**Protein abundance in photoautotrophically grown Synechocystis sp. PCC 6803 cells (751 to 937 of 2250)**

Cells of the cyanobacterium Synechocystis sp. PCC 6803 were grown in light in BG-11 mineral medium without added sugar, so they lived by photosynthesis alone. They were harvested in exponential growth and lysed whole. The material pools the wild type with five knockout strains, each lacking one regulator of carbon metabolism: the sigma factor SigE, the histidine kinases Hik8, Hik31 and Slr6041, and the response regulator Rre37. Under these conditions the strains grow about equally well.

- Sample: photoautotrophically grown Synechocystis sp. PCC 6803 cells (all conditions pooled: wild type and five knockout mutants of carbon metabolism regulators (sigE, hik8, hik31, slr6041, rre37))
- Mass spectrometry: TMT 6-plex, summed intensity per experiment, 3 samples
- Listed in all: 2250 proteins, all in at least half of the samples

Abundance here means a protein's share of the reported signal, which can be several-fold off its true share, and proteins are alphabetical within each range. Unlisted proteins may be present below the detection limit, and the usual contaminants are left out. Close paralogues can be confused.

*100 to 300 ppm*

| gene or accession | protein name |
| --- | --- |
| accA | Acetyl-coenzyme A carboxylase carboxyl transferase subunit alpha |
| apt | Adenine phosphoribosyltransferase |
| bioU | (S)-8-amino-7-oxononanoate synthase BioU |
| ccmL | Carboxysome shell vertex protein CcmL |
| clpP3 | Probable ATP-dependent Clp protease proteolytic subunit 3 |
| comB | Probable 2-phosphosulfolactate phosphatase |
| cphB | Cyanophycinase |
| dspA | Drug sensory protein A |
| dxs | 1-deoxy-D-xylulose-5-phosphate synthase |
| fabD | Malonyl CoA-acyl carrier protein transacylase |
| fabZ | 3-hydroxyacyl-[acyl-carrier-protein] dehydratase FabZ |
| folB | Probable dihydroneopterin aldolase |
| ftsH1 | ATP-dependent zinc metalloprotease FtsH 1 |
| gcvT | Aminomethyltransferase |
| gdmH | Guanidine hydrolase |
| gtr | Glucose transport protein |
| hhoA | Putative serine protease HhoA |
| hisC | Histidinol-phosphate aminotransferase |
| hisS | Histidine--tRNA ligase |
| malQ | 4-alpha-glucanotransferase |
| msrA1 | Peptide methionine sulfoxide reductase MsrA 1 |
| nadE | Glutamine-dependent NAD(+) synthetase |
| nadK1 | NAD kinase 1 |
| ndhF | NAD(P)H-quinone oxidoreductase chain 5 |
| panC/cmk | Bifunctional pantoate ligase/cytidylate kinase |
| parC | DNA topoisomerase 4 subunit A |
| pds | Phytoene dehydrogenase |
| pdxH | Pyridoxine/pyridoxamine 5'-phosphate oxidase |
| plsX | Phosphate acyltransferase |
| polA | DNA polymerase I |
| prs | Ribose-phosphate pyrophosphokinase |
| psbE | Cytochrome b559 subunit alpha |
| purK | N5-carboxyaminoimidazole ribonucleotide synthase |
| purT | Formate-dependent phosphoribosylglycinamide formyltransferase |
| pyk1 | Pyruvate kinase 1 |
| rpmC | Large ribosomal subunit protein uL29 |
| rre1 | Response regulator Rre1 |
| sbpA | Sulfate-binding protein |
| sll0002 | penicillin-binding protein |
| sll0022 | unknown protein |
| sll0033 | carotene isomerase |
| sll0034 | putative carboxypeptidase |
| sll0064 | periplasmic protein, putative polar amino acid transport system substrate-binding protein |
| sll0066 | unknown protein |
| sll0096 | Sll0096 protein |
| sll0149 | Sll0149 protein |
| sll0169 | cell division protein Ftn2 homolog |
| sll0236 | unknown protein |
| sll0244 | UDP-glucose 4-epimerase |
| sll0272 | Sll0272 protein |
| sll0374 | urea transport system ATP-binding protein |
| sll0381 | Sll0381 protein |
| sll0404 | glycolate oxidase subunit GlcD |
| sll0445 | unknown protein |
| sll0487 | Sll0487 protein |
| sll0572 | Sll0572 protein |
| sll0601 | Deaminated glutathione amidase |
| sll0606 | Sll0606 protein |
| sll0615 | GDT1-like protein sll0615 |
| sll0639 | Sll0639 protein |
| sll0659 | Sll0659 protein |
| sll0752 | Sll0752 protein |
| sll0877 | Sll0877 protein |
| sll0887 | putative modulator of DNA gyrase |
| sll0895 | CysQ protein homolog |
| sll0915 | periplasmic protease |
| sll0982 | Uncharacterized thylakoid-associated protein sll0982 |
| sll1080 | ABC transport system substrate-binding protein |
| sll1118 | UPF0145 protein sll118 |
| sll1217 | unknown protein |
| sll1223 | diaphorase subunit of the bidirectional hydrogenase |
| sll1252 | Sll1252 protein |
| sll1270 | periplasmic substrate-binding and integral membrane protein of the ABC-type Bgt permease for basic amino acids and glutamine BgtB |
| sll1273 | unknown protein |
| sll1308 | probable oxidoreductase |
| sll1315 | unknown protein |
| sll1380 | periplasmic protein, function unknown |
| sll1384 | similar to DnaJ protein |
| sll1456 | unknown protein |
| sll1466 | probable glycosyltransferase |
| sll1568 | fibrillin |
| sll1673 | two-component response regulator |
| sll1675 | Sll1675 protein |
| sll1688 | threonine synthase |
| sll1693 | Sll1693 protein |
| sll1699 | oligopeptide-binding protein of oligopeptide ABC transporter |
| sll1709 | 3-ketoacyl-acyl carrier protein reductase |
| sll1739 | unknown protein |
| sll1863 | unknown protein |
| sll1888 | two-component sensor histidine kinase |
| sll1967 | Uncharacterized RNA methyltransferase sll1967 |
| sll2002 | Sll2002 protein |
| sll5034 | Sll5034 protein |
| sll5079 | probable short chain dehydrogenase |
| sll6017 | Sll6017 protein |
| slr0007 | probable sugar-phosphate nucleotidyltransferase |
| slr0031 | Slr0031 protein |
| slr0036 | aspartate aminotransferase |
| slr0074 | Iron-sulfur cluster assembly SufBD family protein slr0074 |
| slr0076 | Iron-sulfur cluster assembly SufBD family protein slr0076 |
| slr0088 | beta-carotene ketolase |
| slr0089 | gamma-tocopherol methyltransferase |
| slr0106 | unknown protein |
| slr0162 | a part of pilC, pilin biogenesis protein, required for twitching motility |
| slr0163 | a part of pilC, pilin biogenesis protein, required for twitching motility |
| slr0201 | heterodisulfide reductase subunit B |
| slr0207 | gluconokinase |
| slr0209 | unknown protein |
| slr0233 | Thioredoxin-like protein slr0233 |
| slr0315 | probable oxidoreductase |
| slr0333 | unknown protein |
| slr0338 | probable oxidoreductase |
| slr0380 | Slr0380 protein |
| slr0398 | unknown protein |
| slr0420 | Slr0420 protein |
| slr0440 | Slr0440 protein |
| slr0451 | putative helicase |
| slr0455 | Slr0455 protein |
| slr0565 | Slr0565 protein |
| slr0613 | Slr0613 protein |
| slr0619 | Slr0619 protein |
| slr0626 | probable glycosyltransferase |
| slr0635 | Slr0635 protein |
| slr0719 | unknown protein |
| slr0806 | Slr0806 protein |
| slr0835 | MoxR protein homolog |
| slr0862 | probable sugar kinase |
| slr0863 | Metalloprotease slr0863 |
| slr0864 | ATP-binding protein of ABC transporter |
| slr0891 | N-acetylmuramoyl-L-alanine amidase |
| slr0923 | Probable small ribosomal subunit protein cS23 |
| slr0942 | Aldo/keto reductase slr0942 |
| slr0984 | CDP-glucose 4,6-dehydratase |
| slr1035 | Slr1035 protein |
| slr1056 | unknown protein |
| slr1063 | probable glycosyltransferase |
| slr1066 | unknown protein |
| slr1076 | probable glycosyltransferase |
| slr1097 | Slr1097 protein |
| slr1102 | Slr1102 protein |
| slr1104 | Slr1104 protein |
| slr1122 | Slr1122 protein |
| slr1127 | unknown protein |
| slr1143 | Slr1143 protein |
| slr1207 | Slr1207 protein |
| slr1227 | chloroplastic outer envelope membrane protein homolog |
| slr1234 | Uncharacterized HIT-like protein slr1234 |
| slr1258 | unknown protein |
| slr1270 | periplasmic protein, function unknown |
| slr1272 | probable porin |
| slr1276 | Slr1276 protein |
| slr1353 | Uncharacterized protein slr1353 |
| slr1363 | Slr1363 protein |
| slr1393 | phytochrome-like protein, two-component sensor histidine kinase |
| slr1406 | periplasmic protein, function unknown |
| slr1438 | Slr1438 protein |
| slr1448 | fructokinase |
| slr1470 | Slr1470 protein |
| slr1519 | hypothetical protein |
| slr1556 | 2-hydroxyacid dehydrogenase homolog |
| slr1612 | Slr1612 protein |
| slr1618 | unknown protein |
| slr1670 | unknown protein |
| slr1694 | expression activator appA homolog |
| slr1732 | Slr1732 protein |
| slr1772 | probable hydrolase, periplasmic protein |
| slr1774 | unknown protein |
| slr1796 | Thylakoid membrane protein slr1796 |
| slr1939 | unknown protein |
| slr2000 | Slr2000 protein |
| slr2047 | PhoH-like protein |
| slr2105 | Slr2105 protein |
| slr2124 | 3-oxoacyl-[acyl-carrier protein] reductase |
| slr2143 | L-cysteine/cystine lyase |
| slr6012 | unknown protein |
| slr6102 | type I restriction-modification system, R subunit |
| slr7012 | Slr7012 protein |
| slr7094 | Slr7094 protein |
| slr8030 | Slr8030 protein |
| ssl1911 | glutamine synthetase inactivating factor IF7 |
| ssr0332 | Ssr0332 protein |
| ssr1114 | Ssr1114 protein |
| thiE | Thiamine-phosphate synthase |
| thrC | Threonine synthase |
| trpA | Tryptophan synthase alpha chain |
| tyrS | Tyrosine--tRNA ligase |
| uvrB | UvrABC system protein B |